# C4B63_8g301 – Putative trifunctional enzyme alpha subunit, mitochondrial-like protein, Trypanosoma cruzi [A0A2V2VWN4]

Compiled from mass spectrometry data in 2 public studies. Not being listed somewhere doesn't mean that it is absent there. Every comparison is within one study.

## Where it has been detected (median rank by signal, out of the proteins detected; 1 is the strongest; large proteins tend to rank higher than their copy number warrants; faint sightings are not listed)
  cultured cells (Trypanosoma cruzi with Rattus norvegicus) [#270 of 3100 (1 study)]
  cultured cells [#300 of 3200 (1 study)]
  trypomastigotes [#990 of 2300 (1 study)]

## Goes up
  Trypanosoma cruzi Sylvio X10 metacyclic trypomastigotes purified from culture vs Trypanosoma cruzi Sylvio X10 epimastigotes from axenic culture | metacyclic trypomastigotes vs epimastigotes | 1.7x (n=4)